Heat shock protein 90Bf (HSP90Bf), Homo sapiens

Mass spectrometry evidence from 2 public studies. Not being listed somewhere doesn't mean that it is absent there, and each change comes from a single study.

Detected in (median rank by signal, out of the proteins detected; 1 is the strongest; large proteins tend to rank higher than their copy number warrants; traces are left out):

* MDA-MB-435 cells	rank 70 of 2000 (1 study)
* AML cells	rank 3000 of 5700 (1 study)

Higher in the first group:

* human MDA-MB-435 cells | CPYPP (10 µM, 24 h) vs untreated | 1.8× (n=2)